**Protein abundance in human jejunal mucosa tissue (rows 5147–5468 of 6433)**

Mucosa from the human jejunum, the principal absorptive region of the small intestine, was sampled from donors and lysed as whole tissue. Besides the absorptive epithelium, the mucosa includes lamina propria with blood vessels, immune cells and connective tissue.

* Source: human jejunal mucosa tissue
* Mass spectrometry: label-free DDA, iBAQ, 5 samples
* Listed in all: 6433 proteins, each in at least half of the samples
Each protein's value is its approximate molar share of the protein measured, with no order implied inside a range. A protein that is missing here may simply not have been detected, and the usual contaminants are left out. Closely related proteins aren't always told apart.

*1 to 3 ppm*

| symbol | accession | protein name |
| --- | --- | --- |
| ACBD4 | Q8NC06 | Acyl-CoA-binding domain-containing protein 4 |
| ACBD6 | Q9BR61 | Acyl-CoA-binding domain-containing protein 6 |
| ACSL4 | O60488 | Long-chain-fatty-acid--CoA ligase 4 |
| AGFG2 | O95081 | Arf-GAP domain and FG repeat-containing protein 2 |
| AKAP8L | Q9ULX6 | A-kinase anchor protein 8-like |
| AKT2 | P31751 | RAC-beta serine/threonine-protein kinase |
| ANK1 | P16157 | Ankyrin-1 |
| ANO6 | Q4KMQ2 | Anoctamin-6 |
| APOL3 | O95236 | Apolipoprotein L3 |
| ARHGAP30 | Q7Z6I6 | Rho GTPase-activating protein 30 |
| ARHGAP35 | Q9NRY4 | Rho GTPase-activating protein 35 |
| ARHGAP45 | Q92619 | Rho GTPase-activating protein 45 |
| ARHGEF12 | Q9NZN5 | Rho guanine nucleotide exchange factor 12 |
| ARMC6 | Q6NXE6 | Armadillo repeat-containing protein 6 |
| ASAP2 | O43150 | Arf-GAP with SH3 domain, ANK repeat and PH domain-containing protein 2 |
| B3GNT2 | Q9NY97 | N-acetyllactosaminide beta-1,3-N-acetylglucosaminyltransferase 2 |
| BAG3 | O95817 | BAG family molecular chaperone regulator 3 |
| BAG4 | O95429 | BAG family molecular chaperone regulator 4 |
| BCLAF1 | Q9NYF8 | Bcl-2-associated transcription factor 1 |
| BCO1 | Q9HAY6 | Beta,beta-carotene 15,15'-dioxygenase |
| BICDL2 | A1A5D9 | BICD family-like cargo adapter 2 |
| BIRC6 | Q9NR09 | Dual E2 ubiquitin-conjugating enzyme/E3 ubiquitin-protein ligase BIRC6 |
| BMS1 | Q14692 | Ribosome biogenesis protein BMS1 homolog |
| BRAT1 | Q6PJG6 | Integrator complex assembly factor BRAT1 |
| BSPRY | Q5W0U4 | B box and SPRY domain-containing protein |
| C1GALT1 | Q9NS00 | Glycoprotein-N-acetylgalactosamine 3-beta-galactosyltransferase 1 |
| C1orf50 | Q9BV19 | Uncharacterized protein C1orf50 |
| C2orf49 | Q9BVC5 | Ashwin |
| C5 | P01031 | Complement C5 |
| CAPN9 | O14815 | Calpain-9 |
| CCDC85C | A6NKD9 | Coiled-coil domain-containing protein 85C |
| CCNY | Q8ND76 | Cyclin-Y |
| CD109 | Q6YHK3 | CD109 antigen |
| CD38 | P28907 | ADP-ribosyl cyclase/cyclic ADP-ribose hydrolase 1 |
| CDC42BPA | Q5VT25 | Serine/threonine-protein kinase MRCK alpha |
| CEP43 | O95684 | Centrosomal protein 43 |
| CFAP298 | P57076 | Cilia- and flagella-associated protein 298 |
| CHAMP1 | Q96JM3 | Chromosome alignment-maintaining phosphoprotein 1 |
| CHD1L | Q86WJ1 | Chromodomain-helicase-DNA-binding protein 1-like |
| CHST14 | Q8NCH0 | Carbohydrate sulfotransferase 14 |
| CHTF18 | Q8WVB6 | Chromosome transmission fidelity protein 18 homolog |
| CLASP1 | Q7Z460 | CLIP-associating protein 1 |
| CLMN | Q96JQ2 | Calmin |
| Clp1 | Q99LI9 | Polyribonucleotide 5'-hydroxyl-kinase Clp1 |
| CMC4 | P56277 | Cx9C motif-containing protein 4 |
| CMIP | Q8IY22 | C-Maf-inducing protein |
| COA7 | Q96BR5 | Cytochrome c oxidase assembly factor 7 |
| COL17A1 | Q9UMD9 | Collagen alpha-1(XVII) chain |
| COQ8B | Q96D53 | Atypical kinase COQ8B, mitochondrial |
| CPSF4 | O95639 | Cleavage and polyadenylation specificity factor subunit 4 |
| CRABP2 | P29373 | Cellular retinoic acid-binding protein 2 |
| CWC27 | Q6UX04 | Spliceosome-associated protein CWC27 homolog |
| CYB5R2 | Q6BCY4 | NADH-cytochrome b5 reductase 2 |
| CYP2W1 | Q8TAV3 | Cytochrome P450 2W1 |
| DDX20 | Q9UHI6 | Probable ATP-dependent RNA helicase DDX20 |
| DDX41 | Q9UJV9 | Probable ATP-dependent RNA helicase DDX41 |
| DDX50 | Q9BQ39 | ATP-dependent RNA helicase DDX50 |
| DENND1C | Q8IV53 | DENN domain-containing protein 1C |
| DGUOK | Q16854 | Deoxyguanosine kinase, mitochondrial |
| DHCR24 | Q15392 | Delta(24)-sterol reductase |
| DHFR | P00374 | Dihydrofolate reductase |
| DHPS | P49366 | Deoxyhypusine synthase |
| DIMT1 | Q9UNQ2 | Dimethyladenosine transferase |
| DNAJA4 | Q8WW22 | DnaJ homolog subfamily A member 4 |
| DNAJC1 | Q96KC8 | DnaJ homolog subfamily C member 1 |
| DNAJC2 | Q99543 | DnaJ homolog subfamily C member 2 |
| DNAJC25 | Q9H1X3 | DnaJ homolog subfamily C member 25 |
| DOCK1 | Q14185 | Dedicator of cytokinesis protein 1 |
| DTNA | Q9Y4J8 | Dystrobrevin alpha |
| DVL2 | O14641 | Segment polarity protein dishevelled homolog DVL-2 |
| DYSF | O75923 | Dysferlin |
| EBAG9 | O00559 | Receptor-binding cancer antigen expressed on SiSo cells |
| ECE1 | P42892 | Endothelin-converting enzyme 1 |
| Eed | Q921E6 | Polycomb protein EED |
| EGFR | P00533 | Epidermal growth factor receptor |
| EGLN1 | Q9GZT9 | Egl nine homolog 1 |
| ELP2 | Q6IA86 | Elongator complex protein 2 |
| EPB41L1 | Q9H4G0 | Band 4.1-like protein 1 |
| EPG5 | Q9HCE0 | Ectopic P granules protein 5 homolog |
| EPS8L1 | Q8TE68 | Epidermal growth factor receptor kinase substrate 8-like protein 1 |
| ESAM | Q96AP7 | Endothelial cell-selective adhesion molecule |
| ESRRA | P11474 | Steroid hormone receptor ERR1 |
| EXOC6 | Q8TAG9 | Exocyst complex component 6 |
| Exoc6b | A6H5Z3 | Exocyst complex component 6B |
| FA2H | Q7L5A8 | Fatty acid 2-hydroxylase |
| FAM83G | A6ND36 | Protein FAM83G |
| FARP1 | Q9Y4F1 | FERM, ARHGEF and pleckstrin domain-containing protein 1 |
| Fbxl20 | Q9CZV8 | F-box/LRR-repeat protein 20 |
| FBXL6 | Q8N531 | F-box/LRR-repeat protein 6 |
| FGFR1OP2 | Q9NVK5 | FGFR1 oncogene partner 2 |
| Fkbp10 | Q61576 | Peptidyl-prolyl cis-trans isomerase FKBP10 |
| FMC1 | Q96HJ9 | Protein FMC1 homolog |
| FNBP4 | Q8N3X1 | Formin-binding protein 4 |
| FOCAD | Q5VW36 | Focadhesin |
| FTSJ3 | Q8IY81 | pre-rRNA 2'-O-ribose RNA methyltransferase FTSJ3 |
| FYCO1 | Q9BQS8 | FYVE and coiled-coil domain-containing protein 1 |
| GBP4 | Q96PP9 | Guanylate-binding protein 4 |
| GCNT3 | O95395 | Beta-1,3-galactosyl-O-glycosyl-glycoprotein beta-1,6-N-acetylglucosaminyltransferase 3 |
| GEMIN5 | Q8TEQ6 | Gem-associated protein 5 |
| GEMIN6 | Q8WXD5 | Gem-associated protein 6 |
| GGA2 | Q9UJY4 | ADP-ribosylation factor-binding protein GGA2 |
| GIGYF2 | Q6Y7W6 | GRB10-interacting GYF protein 2 |
| GNPDA2 | Q8TDQ7 | Glucosamine-6-phosphate deaminase 2 |
| GPALPP1 | Q8IXQ4 | GPALPP motifs-containing protein 1 |
| GPRIN3 | Q6ZVF9 | G protein-regulated inducer of neurite outgrowth 3 |
| GRIPAP1 | Q4V328 | GRIP1-associated protein 1 |
| GTF3C1 | Q12789 | General transcription factor 3C polypeptide 1 |
| GTF3C5 | Q9Y5Q8 | General transcription factor 3C polypeptide 5 |
| HEATR6 | Q6AI08 | HEAT repeat-containing protein 6 |
| HECA | Q9UBI9 | Headcase protein homolog |
| HECTD1 | Q9ULT8 | E3 ubiquitin-protein ligase HECTD1 |
| HMCES | Q96FZ2 | Abasic site processing protein HMCES |
| HSDL1 | Q3SXM5 | Inactive hydroxysteroid dehydrogenase-like protein 1 |
| HSF1 | Q00613 | Heat shock factor protein 1 |
| HSPA4L | O95757 | Heat shock 70 kDa protein 4L |
| HUS1 | O60921 | Checkpoint protein HUS1 |
| IGFBP7 | Q16270 | Insulin-like growth factor-binding protein 7 |
| INTS1 | Q8N201 | Integrator complex subunit 1 |
| INTS12 | Q96CB8 | Integrator complex subunit 12 |
| Iqsec2 | Q5DU25 | IQ motif and SEC7 domain-containing protein 2 |
| IRS2 | Q9Y4H2 | Insulin receptor substrate 2 |
| ISY1 | Q9ULR0 | Pre-mRNA-splicing factor ISY1 homolog |
| ITGB7 | P26010 | Integrin beta-7 |
| KDM3B | Q7LBC6 | Lysine-specific demethylase 3B |
| KHDRBS3 | O75525 | KH domain-containing, RNA-binding, signal transduction-associated protein 3 |
| KLC1 | Q07866 | Kinesin light chain 1 |
| KLF16 | Q9BXK1 | Krueppel-like factor 16 |
| KLF4 | O43474 | Krueppel-like factor 4 |
| KLKB1 | P03952 | Plasma kallikrein |
| KRR1 | Q13601 | KRR1 small subunit processome component homolog |
| LAMA3 | Q16787 | Laminin subunit alpha-3 |
| LDHD | Q86WU2 | Probable D-lactate dehydrogenase, mitochondrial |
| LIG1 | P18858 | DNA ligase 1 |
| LIMD1 | Q9UGP4 | LIM domain-containing protein 1 |
| LMF1 | Q96S06 | Lipase maturation factor 1 |
| LRRC20 | Q8TCA0 | Leucine-rich repeat-containing protein 20 |
| LRRC41 | Q15345 | Leucine-rich repeat-containing protein 41 |
| MAD2L1 | Q13257 | Mitotic spindle assembly checkpoint protein MAD2A |
| MAGOH | P61326 | Protein mago nashi homolog |
| MAN1A2 | O60476 | Mannosyl-oligosaccharide 1,2-alpha-mannosidase IB |
| MAP7D1 | Q3KQU3 | MAP7 domain-containing protein 1 |
| MAPRE3 | Q9UPY8 | Microtubule-associated protein RP/EB family member 3 |
| MBLAC2 | Q68D91 | Acyl-coenzyme A thioesterase MBLAC2 |
| ME3 | Q16798 | NADP-dependent malic enzyme, mitochondrial |
| MEPCE | Q7L2J0 | 7SK snRNA methylphosphate capping enzyme |
| METTL15 | A6NJ78 | 12S rRNA N(4)-cytidine methyltransferase METTL15 |
| METTL16 | Q86W50 | RNA N(6)-adenosine-methyltransferase METTL16 |
| MICALL1 | Q8N3F8 | MICAL-like protein 1 |
| MIOS | Q9NXC5 | GATOR2 complex protein MIOS |
| MLX | Q9UH92 | Max-like protein X |
| MPHOSPH10 | O00566 | U3 small nucleolar ribonucleoprotein protein MPP10 |
| MPRIP | Q6WCQ1 | Myosin phosphatase Rho-interacting protein |
| MRPS15 | P82914 | Small ribosomal subunit protein uS15m |
| MTA1 | Q13330 | Metastasis-associated protein MTA1 |
| MTFR1 | Q15390 | Mitochondrial fission regulator 1 |
| MTHFR | P42898 | Methylenetetrahydrofolate reductase (NADPH) |
| MTHFSD | Q2M296 | Methenyltetrahydrofolate synthase domain-containing protein |
| MTPAP | Q9NVV4 | Poly(A) RNA polymerase, mitochondrial |
| MUC17 | Q685J3 | Mucin-17 |
| NCBP3 | Q53F19 | Nuclear cap-binding protein subunit 3 |
| NCKAP1L | P55160 | Nck-associated protein 1-like |
| NEXN | Q0ZGT2 | Nexilin |
| NFAT5 | O94916 | Nuclear factor of activated T-cells 5 |
| NMD3 | Q96D46 | 60S ribosomal export protein NMD3 |
| NMNAT3 | Q96T66 | Nicotinamide/nicotinic acid mononucleotide adenylyltransferase 3 |
| NOA1 | Q8NC60 | Nitric oxide-associated protein 1 |
| NOB1 | Q9ULX3 | RNA-binding protein NOB1 |
| NOP16 | Q9Y3C1 | Nucleolar protein 16 |
| Nr2c2 | P49117 | Nuclear receptor subfamily 2 group C member 2 |
| NR2F6 | P10588 | Nuclear receptor subfamily 2 group F member 6 |
| NSMCE4A | Q9NXX6 | Non-structural maintenance of chromosomes element 4 homolog A |
| NSUN5 | Q96P11 | 28S rRNA (cytosine-C(5))-methyltransferase |
| NUCKS1 | Q9H1E3 | Nuclear ubiquitous casein and cyclin-dependent kinase substrate 1 |
| NUP188 | Q5SRE5 | Nucleoporin NUP188 |
| OLFML1 | Q6UWY5 | Olfactomedin-like protein 1 |
| OSBPL8 | Q9BZF1 | Oxysterol-binding protein-related protein 8 |
| OSGEPL1 | Q9H4B0 | tRNA N6-adenosine threonylcarbamoyltransferase, mitochondrial |
| OXLD1 | Q5BKU9 | Oxidoreductase-like domain-containing protein 1 |
| P3H1 | Q32P28 | Prolyl 3-hydroxylase 1 |
| PACS1 | Q6VY07 | Phosphofurin acidic cluster sorting protein 1 |
| PADI2 | Q9Y2J8 | Protein-arginine deiminase type-2 |
| PARG | Q86W56 | Poly(ADP-ribose) glycohydrolase |
| PARP12 | Q9H0J9 | Protein mono-ADP-ribosyltransferase PARP12 |
| PARS2 | Q7L3T8 | Probable proline--tRNA ligase, mitochondrial |
| PCM1 | Q15154 | Pericentriolar material 1 protein |
| PCMTD1 | Q96MG8 | Protein-L-isoaspartate O-methyltransferase domain-containing protein 1 |
| PCTP | Q9UKL6 | Phosphatidylcholine transfer protein |
| PEX1 | O43933 | Peroxisomal ATPase PEX1 |
| PEX13 | Q92968 | Peroxisomal membrane protein PEX13 |
| PHLDA2 | Q53GA4 | Pleckstrin homology-like domain family A member 2 |
| PHLPP2 | Q6ZVD8 | PH domain leucine-rich repeat-containing protein phosphatase 2 |
| PIGN | O95427 | GPI ethanolamine phosphate transferase 1 |
| PIK3C2A | O00443 | Phosphatidylinositol 4-phosphate 3-kinase C2 domain-containing subunit alpha |
| PIK3R2 | O00459 | Phosphatidylinositol 3-kinase regulatory subunit beta |
| PLA2G4F | Q68DD2 | Cytosolic phospholipase A2 zeta |
| PLEKHA5 | Q9HAU0 | Pleckstrin homology domain-containing family A member 5 |
| PLOD1 | Q02809 | Procollagen-lysine,2-oxoglutarate 5-dioxygenase 1 |
| PMF1 | Q6P1K2 | Polyamine-modulated factor 1 |
| POGZ | Q7Z3K3 | Pogo transposable element with ZNF domain |
| POLA2 | Q14181 | DNA polymerase alpha subunit B |
| POLR3D | P05423 | DNA-directed RNA polymerase III subunit RPC4 |
| POLR3E | Q9NVU0 | DNA-directed RNA polymerase III subunit RPC5 |
| POU2F1/POU2F3/POU2F2 | P14859 | POU domain, class 2, transcription factor 1 |
| PPP1R13L | Q8WUF5 | RelA-associated inhibitor |
| PPP2R1B | P30154 | Serine/threonine-protein phosphatase 2A 65 kDa regulatory subunit A beta isoform |
| PPWD1 | Q96BP3 | Peptidylprolyl isomerase domain and WD repeat-containing protein 1 |
| PRKCZ | Q05513 | Protein kinase C zeta type |
| PRORP | O15091 | Mitochondrial ribonuclease P catalytic subunit |
| PRRC2A | P48634 | Protein PRRC2A |
| PRTFDC1 | Q9NRG1 | Phosphoribosyltransferase domain-containing protein 1 |
| PUS7 | Q96PZ0 | Pseudouridylate synthase 7 homolog |
| RAB11FIP3 | O75154 | Rab11 family-interacting protein 3 |
| RAB12 | Q6IQ22 | Ras-related protein Rab-12 |
| RAB2B | Q8WUD1 | Ras-related protein Rab-2B |
| RAB3IP | Q96QF0 | Rab-3A-interacting protein |
| RABGAP1 | Q9Y3P9 | Rab GTPase-activating protein 1 |
| RAD50 | Q92878 | DNA repair protein RAD50 |
| RBBP5 | Q15291 | Retinoblastoma-binding protein 5 |
| Rbm5 | Q91YE7 | RNA-binding protein 5 |
| RDX | P35241 | Radixin |
| RFTN1 | Q14699 | Raftlin |
| RGP1 | Q92546 | RAB6A-GEF complex partner protein 2 |
| RIOX2 | Q8IUF8 | Ribosomal oxygenase 2 |
| RIT1 | Q92963 | GTP-binding protein Rit1 |
| RNASEH2A | O75792 | Ribonuclease H2 subunit A |
| RNASEH2B | Q5TBB1 | Ribonuclease H2 subunit B |
| RNF113A | O15541 | E3 ubiquitin-protein ligase RNF113A |
| RNF40 | O75150 | E3 ubiquitin-protein ligase BRE1B |
| RPAP3 | Q9H6T3 | RNA polymerase II-associated protein 3 |
| RPP40 | O75818 | Ribonuclease P protein subunit p40 |
| RPS6KA4 | O75676 | Ribosomal protein S6 kinase alpha-4 |
| RPS6KA5 | O75582 | Ribosomal protein S6 kinase alpha-5 |
| RPTOR | Q8N122 | Regulatory-associated protein of mTOR |
| RSBN1 | Q5VWQ0 | Lysine-specific demethylase 9 |
| RTF1 | Q92541 | RNA polymerase-associated protein RTF1 homolog |
| RTN3 | O95197 | Reticulon-3 |
| RTN4IP1 | Q8WWV3 | NAD(P)H oxidoreductase RTN4IP1, mitochondrial |
| SAMD1 | Q6SPF0 | Sterile alpha motif domain-containing protein 1 |
| SCAMP1 | O15126 | Secretory carrier-associated membrane protein 1 |
| SEC22A | Q96IW7 | Vesicle-trafficking protein SEC22a |
| SH2D4A | Q9H788 | SH2 domain-containing protein 4A |
| SHROOM3 | Q8TF72 | Protein Shroom3 |
| SIK3 | Q9Y2K2 | Serine/threonine-protein kinase SIK3 |
| SLC11A2 | P49281 | Natural resistance-associated macrophage protein 2 |
| SLC12A4 | Q9UP95 | Solute carrier family 12 member 4 |
| SLC19A1 | P41440 | Reduced folate transporter |
| SLC1A4 | P43007 | Neutral amino acid transporter A |
| SLC20A2 | Q08357 | Sodium-dependent phosphate transporter 2 |
| SLC25A44 | Q96H78 | Solute carrier family 25 member 44 |
| SLC28A1 | O00337 | Sodium/nucleoside cotransporter 1 |
| SLC38A10 | Q9HBR0 | Solute carrier family 38 member 10 |
| SLFN5 | Q08AF3 | Schlafen family member 5 |
| Snrk | Q8VDU5 | SNF-related serine/threonine-protein kinase |
| SNRNP27 | Q8WVK2 | U4/U6.U5 small nuclear ribonucleoprotein 27 kDa protein |
| SNX19 | Q92543 | Sorting nexin-19 |
| SNX33 | Q8WV41 | Sorting nexin-33 |
| SNX8 | Q9Y5X2 | Sorting nexin-8 |
| SORT1 | Q99523 | Sortilin |
| SPATA20 | Q8TB22 | Spermatogenesis-associated protein 20 |
| Srek1 | Q8BZX4 | Splicing regulatory glutamine/lysine-rich protein 1 |
| STK25 | O00506 | Serine/threonine-protein kinase 25 |
| STK38 | Q15208 | Serine/threonine-protein kinase 38 |
| STXBP1 | P61764 | Syntaxin-binding protein 1 |
| SUDS3 | Q9H7L9 | Sin3 histone deacetylase corepressor complex component SDS3 |
| SULT1C2 | O00338 | Sulfotransferase 1C2 |
| SYNE2 | Q8WXH0 | Nesprin-2 |
| SYVN1 | Q86TM6 | E3 ubiquitin-protein ligase synoviolin |
| TAF4 | O00268 | Transcription initiation factor TFIID subunit 4 |
| TAF7 | Q15545 | Transcription initiation factor TFIID subunit 7 |
| TAMM41 | Q96BW9 | Phosphatidate cytidylyltransferase, mitochondrial |
| TBC1D24 | Q9ULP9 | TBC1 domain family member 24 |
| Tbp | P29037 | TATA-box-binding protein |
| TBX3 | O15119 | T-box transcription factor TBX3 |
| TCAF1 | Q9Y4C2 | TRPM8 channel-associated factor 1 |
| TDRD7 | Q8NHU6 | Tudor domain-containing protein 7 |
| TEFM | Q96QE5 | Transcription elongation factor, mitochondrial |
| TFB1M | Q8WVM0 | Dimethyladenosine transferase 1, mitochondrial |
| THOC5 | Q13769 | THO complex subunit 5 |
| THUMPD3 | Q9BV44 | tRNA (guanine(6)-N(2))-methyltransferase THUMP3 |
| Tle3 | Q08122 | Transducin-like enhancer protein 3 |
| TMA16 | Q96EY4 | Translation machinery-associated protein 16 |
| TMEM186 | Q96B77 | Transmembrane protein 186 |
| TMEM201 | Q5SNT2 | Transmembrane protein 201 |
| TOR1B | O14657 | Torsin-1B |
| TRAF2 | Q12933 | TNF receptor-associated factor 2 |
| TRAPPC2L | Q9UL33 | Trafficking protein particle complex subunit 2-like protein |
| TRIM32 | Q13049 | E3 ubiquitin-protein ligase TRIM32 |
| TRIM38 | O00635 | E3 ubiquitin-protein ligase TRIM38 |
| TRIM4 | Q9C037 | E3 ubiquitin-protein ligase TRIM4 |
| TRIP13 | Q15645 | Pachytene checkpoint protein 2 homolog |
| TRMT1 | Q9NXH9 | tRNA (guanine(26)-N(2))-dimethyltransferase |
| TTC7A | Q9ULT0 | Tetratricopeptide repeat protein 7A |
| TUBGCP2 | Q9BSJ2 | Gamma-tubulin complex component 2 |
| TXLNA | P40222 | Alpha-taxilin |
| UBR1 | Q8IWV7 | E3 ubiquitin-protein ligase UBR1 |
| UGT1A4 | P22310 | UDP-glucuronosyltransferase 1A4 |
| UNK | Q9C0B0 | RING finger protein unkempt homolog |
| UPF2 | Q9HAU5 | Regulator of nonsense transcripts 2 |
| UPP1 | Q16831 | Uridine phosphorylase 1 |
| USP3 | Q9Y6I4 | Ubiquitin carboxyl-terminal hydrolase 3 |
| UTP18 | Q9Y5J1 | U3 small nucleolar RNA-associated protein 18 homolog |
| VCAN | P13611 | Versican core protein |
| VDR | P11473 | Vitamin D3 receptor |
| VPS13A | Q96RL7 | Intermembrane lipid transfer protein VPS13A |
| VPS39 | Q96JC1 | Vam6/Vps39-like protein |
| WDR33 | Q9C0J8 | pre-mRNA 3' end processing protein WDR33 |
| WDR43 | Q15061 | WD repeat-containing protein 43 |
| WDR48 | Q8TAF3 | WD repeat-containing protein 48 |
| WDR59 | Q6PJI9 | GATOR2 complex protein WDR59 |
| WDR81 | Q562E7 | WD repeat-containing protein 81 |
| WIPF3 | A6NGB9 | WAS/WASL-interacting protein family member 3 |
| WTAP | Q15007 | Pre-mRNA-splicing regulator WTAP |
| XAB2 | Q9HCS7 | Pre-mRNA-splicing factor SYF1 |
| XPO4 | Q9C0E2 | Exportin-4 |
| YES1 | P07947 | Tyrosine-protein kinase Yes |
| YLPM1 | P49750 | YLP motif-containing protein 1 |
| ZAP70 | P43403 | Tyrosine-protein kinase ZAP-70 |
| ZC3H18 | Q86VM9 | Zinc finger CCCH domain-containing protein 18 |
| ZC3HAV1L | Q96H79 | Zinc finger CCCH-type antiviral protein 1-like |
| ZFYVE1 | Q9HBF4 | Zinc finger FYVE domain-containing protein 1 |
| ZFYVE27 | Q5T4F4 | Protrudin |
| ZNF622 | Q969S3 | Cytoplasmic 60S subunit biogenesis factor ZNF622 |